Title: BGAL6 Beta-galactosidase 6, Arabidopsis thaliana

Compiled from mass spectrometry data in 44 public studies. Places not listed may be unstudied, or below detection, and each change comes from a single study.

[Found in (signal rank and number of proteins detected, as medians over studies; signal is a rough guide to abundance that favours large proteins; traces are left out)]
- leaf epidermis (Arabidopsis thaliana with Fusarium graminearum) [rank 440 of 3600 (1 study)]
- leaf epidermis [rank 490 of 3700 (1 study)]
- seed [rank 360 of 1400 (3 studies, 270 to 560)]
- dry seed [rank 720 of 2800 (1 study)]
- shoot [rank 1100 of 5200 (4 studies, 880 to 2500)]
- leaf trichomes [rank 610 of 940 (1 study)]
- root [rank 1600 of 5700 (6 studies, 480 to 2200)]
- leaf [rank 1300 of 3000 (9 studies, middle half 640 to 1500)]
- whole plant [rank 1800 of 4800 (4 studies, 840 to 3100)]
- rosette [rank 2000 of 3800 (3 studies, 1500 to 2800)]
- seedling [rank 2300 of 4300 (11 studies, middle half 1700 to 2400)]

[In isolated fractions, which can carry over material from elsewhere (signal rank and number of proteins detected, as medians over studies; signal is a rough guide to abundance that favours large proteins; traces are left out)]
- leaf apoplast, apoplastic fluid (Arabidopsis thaliana with Albugo laibachii) [rank 23 of 2000 (1 study)]
- leaf apoplast, apoplastic fluid [rank 28 of 1400 (2 studies, 18 to 38)]
- leaf apoplast, apoplastic fluid (Arabidopsis thaliana with Albugo candida) [rank 48 of 2000 (1 study)]
- rosette, apoplast [rank 76 of 820 (1 study)]
- leaf, cell wall [rank 240 of 2300 (1 study)]
- seed, monosomes [rank 480 of 6300 (1 study)]
- seed, polysomes [rank 460 of 5300 (1 study)]

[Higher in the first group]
- leaves of Arabidopsis thaliana plants | hypk-1 mutant vs wild type | 1.5-fold (n=3)
- roots of 21-day-old Arabidopsis thaliana Col-0 seedlings | 150 mM NaCl (24 h) vs control medium | 2.9-fold (n=3)
- roots of 11-day-old Arabidopsis thaliana seedlings | 10 mM KNO3 vs 1 mM KNO3, in anac mutant | 1.6-fold (n=3)

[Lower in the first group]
- roots of 14-day-old Arabidopsis thaliana seedlings grown on MS Gelzan plates | proUBQ10::sfGFP-MfnG (OMY-producing) vs wild type | 1.6-fold (n=3)
- apoplastic cell wall-associated proteins extracted with CaCl2 from rosettes of Arabidopsis thaliana accession N14 | cold acclimation vs non-acclimated | 1.7-fold (n=4)
- seeds of Arabidopsis thaliana Col-0 | 6 h after imbibition vs dry seeds | 2.6-fold (n=3)
- seeds of Arabidopsis thaliana accession Col-0 | imbibed (48 h) vs after-ripened seeds, monosomal fraction | 8.5-fold (n=3)
- seeds of Arabidopsis thaliana accession Col-0 | imbibed (48 h) vs freshly harvested seeds, polysomal fraction | 5.2-fold (n=3)
- seeds of Arabidopsis thaliana accession Cvi-0 | imbibed (48 h) vs after-ripened seeds, monosomal fraction | 5.7-fold (n=3)
- seedlings of Arabidopsis thaliana Col-0 | gun1-101 clpc1 double mutant (20 days) vs wild type (11 days) | 4.2-fold (n=3)
- shoots of 14-day-old Arabidopsis thaliana seedlings grown on MS Gelzan plates | proUBQ10::sfGFP-MfnG (OMY-producing) vs wild type | 1.7-fold (n=3)

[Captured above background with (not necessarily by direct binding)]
- AtGRP7 RNA-bait pull-downs from nuclear protein extract of Arabidopsis thaliana seedlings vs empty-bead pull-downs from nuclear protein extract of Arabidopsis thaliana seedlings | AtGRP7 RNA bait pull-down vs empty beads | 2.4-fold (n=4)